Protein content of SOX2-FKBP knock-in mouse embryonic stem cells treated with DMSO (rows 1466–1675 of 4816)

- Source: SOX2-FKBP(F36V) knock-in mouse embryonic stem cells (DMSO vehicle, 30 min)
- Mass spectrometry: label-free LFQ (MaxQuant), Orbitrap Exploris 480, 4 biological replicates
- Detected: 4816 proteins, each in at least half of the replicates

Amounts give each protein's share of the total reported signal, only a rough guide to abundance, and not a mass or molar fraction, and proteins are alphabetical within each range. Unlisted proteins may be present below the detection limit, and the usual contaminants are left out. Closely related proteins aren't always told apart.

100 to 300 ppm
Gene	Accession	Description
Acaca	Q5SWU9	Acetyl-CoA carboxylase 1
Acp6	Q8BP40	Lysophosphatidic acid phosphatase type 6
Ahcyl1	Q80SW1	S-adenosylhomocysteine hydrolase-like protein 1
Akap8	Q9DBR0	A-kinase anchor protein 8
Akap9	Q70FJ1	A-kinase anchor protein 9
Arhgap21	Q6DFV3	Rho GTPase-activating protein 21
Arl3	Q9WUL7	ADP-ribosylation factor-like protein 3
Bysl	O54825	Bystin
Ca2	P00920	Carbonic anhydrase 2
Capn1	O35350	Calpain-1 catalytic subunit
Ccdc43	Q9CR29	Coiled-coil domain-containing protein 43
Ccdc47	Q9D024	PAT complex subunit CCDC47
Ccs	Q9WU84	Copper chaperone for superoxide dismutase
Cenpv	Q9CXS4	Centromere protein V
Cers2	Q924Z4	Ceramide synthase 2
Cisd1	Q91WS0	CDGSH iron-sulfur domain-containing protein 1
Clint1	Q99KN9	Clathrin interactor 1
Cops5	O35864	COP9 signalosome complex subunit 5
Cpsf3	Q9QXK7	Cleavage and polyadenylation specificity factor subunit 3
Cpsf7	Q8BTV2	Cleavage and polyadenylation specificity factor subunit 7
Crlf3	Q9Z2L7	Cytokine receptor-like factor 3
Cstf3	Q99LI7	Cleavage stimulation factor subunit 3
Ctnnbl1	Q9CWL8	Beta-catenin-like protein 1
Ddx20	Q9JJY4	Probable ATP-dependent RNA helicase DDX20
Ddx46	Q569Z5	Probable ATP-dependent RNA helicase DDX46
Dhx36	Q8VHK9	ATP-dependent DNA/RNA helicase DHX36
Dlst	Q9D2G2	Dihydrolipoyllysine-residue succinyltransferase component of 2-oxoglutarate dehydrogenase complex, mitochondrial
Dnm2	P39054	Dynamin-2
Dnttip2	Q8R2M2	Deoxynucleotidyltransferase terminal-interacting protein 2
Drg1	P32233	Developmentally-regulated GTP-binding protein 1
Dynlt1	P51807	Dynein light chain Tctex-type 1
Eea1	Q8BL66	Early endosome antigen 1
Eml2	Q7TNG5	Echinoderm microtubule-associated protein-like 2
Fkbp9	Q9Z247	Peptidyl-prolyl cis-trans isomerase FKBP9
Gfpt2	Q9Z2Z9	Glutamine--fructose-6-phosphate aminotransferase [isomerizing] 2
Gigyf2	Q6Y7W8	GRB10-interacting GYF protein 2
Glod4	Q9CPV4	Glyoxalase domain-containing protein 4
Glrx5	Q80Y14	Glutaredoxin-related protein 5, mitochondrial
Glyr1	Q922P9	Cytokine-like nuclear factor N-PAC
Gorasp2	Q99JX3	Golgi reassembly-stacking protein 2
Gps1	Q99LD4	COP9 signalosome complex subunit 1
Hexb	P20060	Beta-hexosaminidase subunit beta
Hmbs	P22907	Porphobilinogen deaminase
Hspbp1	Q99P31	Hsp70-binding protein 1
Idh3g	P70404	Isocitrate dehydrogenase [NAD] subunit gamma 1, mitochondrial
Ifitm1	Q9D103	Interferon-induced transmembrane protein 1
Jup	Q02257	Junction plakoglobin
Larp4	Q8BWW4	La-related protein 4
Lig3	P97386	DNA ligase 3
Lman2	Q9DBH5	Vesicular integral-membrane protein VIP36
Macroh2a2	Q8CCK0	Core histone macro-H2A.2
Mcmbp	Q8R3C0	Mini-chromosome maintenance complex-binding protein
Mki67	E9PVX6	Proliferation marker protein Ki-67
Nampt	Q99KQ4	Nicotinamide phosphoribosyltransferase
Ndufa11	Q9D8B4	NADH dehydrogenase [ubiquinone] 1 alpha subcomplex subunit 11
Nfu1	Q9QZ23	NFU1 iron-sulfur cluster scaffold homolog, mitochondrial
Nisch	Q80TM9	Nischarin
Pacsin2	Q9WVE8	Protein kinase C and casein kinase substrate in neurons protein 2
Pfdn1	Q9CWM4	Prefoldin subunit 1
Pgam5	Q8BX10	Serine/threonine-protein phosphatase PGAM5, mitochondrial
Pgm2	Q7TSV4	Phosphopentomutase
Plcg1	Q62077	1-phosphatidylinositol 4,5-bisphosphate phosphodiesterase gamma-1
Pold1	P52431	DNA polymerase delta catalytic subunit
Polr2a	P08775	DNA-directed RNA polymerase II subunit RPB1
Polr2c	P97760	DNA-directed RNA polymerase II subunit RPB3
Ppm1a	P49443	Protein phosphatase 1A
Ppp4r3a	Q6P2K6	Serine/threonine-protein phosphatase 4 regulatory subunit 3A
Prune1	Q8BIW1	Exopolyphosphatase PRUNE1
Psmd9	Q9CR00	26S proteasome non-ATPase regulatory subunit 9
Psme4	Q5SSW2	Proteasome activator complex subunit 4
Psmg1	Q9JK23	Proteasome assembly chaperone 1
Purb	O35295	Transcriptional regulator protein Pur-beta
Rnmt	Q9D0L8	mRNA cap guanine-N(7) methyltransferase
Senp3	Q9EP97	Sentrin-specific protease 3
Stx12	Q9ER00	Syntaxin-12
Suclg2	Q9Z2I8	Succinate--CoA ligase [GDP-forming] subunit beta, mitochondrial
Syce1	Q9D495	Synaptonemal complex central element protein 1
Tkfc	Q8VC30	Triokinase/FMN cyclase
Tnpo3	Q6P2B1	Transportin-3
Tpm4	Q6IRU2	Tropomyosin alpha-4 chain
Trim71	Q1PSW8	E3 ubiquitin-protein ligase TRIM71
Ttll12	Q3UDE2	Tubulin--tyrosine ligase-like protein 12
Twf2	Q9Z0P5	Twinfilin-2
Ubfd1	Q78JW9	Ubiquitin domain-containing protein UBFD1
Uqcrq	Q9CQ69	Cytochrome b-c1 complex subunit 8
Utp14a	Q640M1	U3 small nucleolar RNA-associated protein 14 homolog A
Utp20	Q5XG71	Small subunit processome component 20 homolog
Wdhd1	P59328	WD repeat and HMG-box DNA-binding protein 1
Xrcc6	P23475	X-ray repair cross-complementing protein 6
Yme1l1	O88967	ATP-dependent zinc metalloprotease YME1L1
Ythdc2	B2RR83	3'-5' RNA helicase YTHDC2
Zmat2	Q9CPW7	Zinc finger matrin-type protein 2
Znf622	Q91VY9	Cytoplasmic 60S subunit biogenesis factor ZNF622
Zpr1	Q62384	Zinc finger protein ZPR1

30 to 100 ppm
Gene	Protein id	Name
Acsl3	Q9CZW4	Fatty acid CoA ligase Acsl3
Adpgk	Q8VDL4	ADP-dependent glucokinase
Adprh	P54923	ADP-ribosylhydrolase ARH1
Agfg1	Q8K2K6	Arf-GAP domain and FG repeat-containing protein 1
Anln	Q8K298	Anillin
Ap1b1	O35643	AP-1 complex subunit beta-1
Ap1m1	P35585	AP-1 complex subunit mu-1
Armc10	Q9D0L7	Armadillo repeat-containing protein 10
Armc6	Q8BNU0	Armadillo repeat-containing protein 6
Ash2l	Q91X20	Set1/Ash2 histone methyltransferase complex subunit ASH2
Atp5pf	P97450	ATP synthase peripheral stalk subunit F6, mitochondrial
Bud31	Q6PGH1	Protein BUD31 homolog
Cherp	Q8CGZ0	Calcium homeostasis endoplasmic reticulum protein
Cks2	P56390	Cyclin-dependent kinases regulatory subunit 2
Cnot3	Q8K0V4	CCR4-NOT transcription complex subunit 3
Cops8	Q8VBV7	COP9 signalosome complex subunit 8
Cox6b1	P56391	Cytochrome c oxidase subunit 6B1
Crip1	P63254	Cysteine-rich protein 1
Cwc27	Q3TKY6	Spliceosome-associated protein CWC27 homolog
Cyfip1	Q7TMB8	Cytoplasmic FMR1-interacting protein 1
Dctn2	Q99KJ8	Dynactin subunit 2
Ddah1	Q9CWS0	N(G),N(G)-dimethylarginine dimethylaminohydrolase 1
Ddi2	A2ADY9	Protein DDI1 homolog 2
Dhcr7	O88455	7-dehydrocholesterol reductase
Eif1ad	Q3THJ3	Probable RNA-binding protein EIF1AD
Eif2b1	Q99LC8	Translation initiation factor eIF2B subunit alpha
Elp2	Q91WG4	Elongator complex protein 2
Eml4	Q3UMY5	Echinoderm microtubule-associated protein-like 4
Epb41l2	O70318	Band 4.1-like protein 2
Esf1	Q3V1V3	ESF1 homolog
Exosc7	Q9D0M0	Exosome complex exonuclease RRP42
Fads2	Q9Z0R9	Acyl-CoA 6-desaturase
Fam136a	Q9CR98	Protein FAM136A
Fam162a	Q9D6U8	Protein FAM162A
Fbxo15	Q9QZN0	F-box only protein 15
Fmr1	P35922	Fragile X messenger ribonucleoprotein 1
Gnpda1	O88958	Glucosamine-6-phosphate deaminase 1
Gpd2	Q64521	Glycerol-3-phosphate dehydrogenase, mitochondrial
Gtf2e2	Q9D902	General transcription factor IIE subunit 2
Gtf2f1	Q3THK3	General transcription factor IIF subunit 1
Helb	Q6NVF4	DNA helicase B
Herc2	Q4U2R1	E3 ubiquitin-protein ligase HERC2
Ifitm2	Q99J93	Interferon-induced transmembrane protein 2
Igbp1	Q61249	Immunoglobulin-binding protein 1
Itgb1	P09055	Integrin beta-1
Kntc1	Q8C3Y4	Kinetochore-associated protein 1
Leo1	Q5XJE5	RNA polymerase-associated protein LEO1
Lin28a	Q8K3Y3	Protein lin-28 homolog A
Maz	P56671	Myc-associated zinc finger protein
Mfap1b/Mfap1a	C0HKD9	Microfibrillar-associated protein 1B
Mocs3	A2BDX3	Adenylyltransferase and sulfurtransferase MOCS3
Morc3	F7BJB9	MORC family CW-type zinc finger protein 3
Mrfap1	Q9CQL7	MORF4 family-associated protein 1
Mrpl12	Q9DB15	Large ribosomal subunit protein bL12m
Mrps30	Q9D0G0	Large ribosomal subunit protein mL65
Msto1	Q2YDW2	Protein misato homolog 1
Mtarc2	Q922Q1	Mitochondrial amidoxime reducing component 2
Mthfd2	P18155	Bifunctional methylenetetrahydrofolate dehydrogenase/cyclohydrolase, mitochondrial
Mvp	Q9EQK5	Major vault protein
Myg1	Q9JK81	MYG1 exonuclease
Myh10	Q61879	Myosin-10
Nckap1	P28660	Nck-associated protein 1
Ndufs3	Q9DCT2	NADH dehydrogenase [ubiquinone] iron-sulfur protein 3, mitochondrial
Ndufs6	P52503	NADH dehydrogenase [ubiquinone] iron-sulfur protein 6, mitochondrial
Nectin2	P32507	Nectin-2
Nfatc2ip	O09130	NFATC2-interacting protein
Nol6	Q8R5K4	Nucleolar protein 6
Nsf	P46460	Vesicle-fusing ATPase
Nup35	Q8R4R6	Nucleoporin NUP35
Nup37	Q9CWU9	Nucleoporin Nup37
Nup88	Q8CEC0	Nuclear pore complex protein Nup88
Nvl	Q9DBY8	Nuclear valosin-containing protein-like
Oxsr1	Q6P9R2	Serine/threonine-protein kinase OSR1
Pafah1b3	Q61205	Platelet-activating factor acetylhydrolase IB subunit alpha1
Pawr	Q925B0	PRKC apoptosis WT1 regulator protein
Pmpcb	Q9CXT8	Mitochondrial-processing peptidase subunit beta
Polr2l	P62876	DNA-directed RNA polymerases I, II, and III subunit RPABC5
Ppih	Q9D868	Peptidyl-prolyl cis-trans isomerase H
Ppp1r12a	Q9DBR7	Protein phosphatase 1 regulatory subunit 12A
Ppwd1	Q8CEC6	Peptidylprolyl isomerase domain and WD repeat-containing protein 1
Prpf38a	Q4FK66	Pre-mRNA-splicing factor 38A
Prpsap1	Q9D0M1	Phosphoribosyl pyrophosphate synthase-associated protein 1
Pspc1	Q8R326	Paraspeckle component 1
Ptpn6	P29351	Tyrosine-protein phosphatase non-receptor type 6
Qprt	Q91X91	Nicotinate-nucleotide pyrophosphorylase [carboxylating]
Rab5c	P35278	Ras-related protein Rab-5C
Rabggta	Q9JHK4	Geranylgeranyl transferase type-2 subunit alpha
Rad23a	P54726	UV excision repair protein RAD23 homolog A
Samm50	Q8BGH2	Sorting and assembly machinery component 50 homolog
Scamp2	Q9ERN0	Secretory carrier-associated membrane protein 2
Sec22b	O08547	Vesicle-trafficking protein SEC22b
Sf3b4	Q8QZY9	Splicing factor 3B subunit 4
Slc25a11	Q9CR62	Mitochondrial 2-oxoglutarate/malate carrier protein
Smpd4	Q6ZPR5	Sphingomyelin phosphodiesterase 4
Sms	P97355	Spermine synthase
Srsf9	Q9D0B0	Serine/arginine-rich splicing factor 9
Stat3	P42227	Signal transducer and activator of transcription 3
Surf6	P70279	Surfeit locus protein 6
Swi5	Q8K3D3	DNA repair protein SWI5 homolog
Tbc1d15	Q9CXF4	TBC1 domain family member 15
Tbl1x	Q9QXE7	F-box-like/WD repeat-containing protein TBL1X
Tex10	Q3URQ0	Testis-expressed protein 10
Timm13	P62075	Mitochondrial import inner membrane translocase subunit Tim13
Tmco1	Q921L3	Calcium load-activated calcium channel
Tmem9	Q9CR23	Proton-transporting V-type ATPase complex assembly regulator TMEM9
Tpd52l2	Q9CYZ2	Tumor protein D54
Trim24	Q64127	Transcription intermediary factor 1-alpha
Trip13	Q3UA06	Pachytene checkpoint protein 2 homolog
Uba3	Q8C878	NEDD8-activating enzyme E1 catalytic subunit
Ubqln1	Q8R317	Ubiquilin-1
Ubqln2	Q9QZM0	Ubiquilin-2
Ubxn4	Q8VCH8	UBX domain-containing protein 4
Uck1	P52623	Uridine-cytidine kinase 1
Utp3	Q9JI13	Something about silencing protein 10
Vps25	Q9CQ80	Vacuolar protein-sorting-associated protein 25
Xrcc5	P27641	X-ray repair cross-complementing protein 5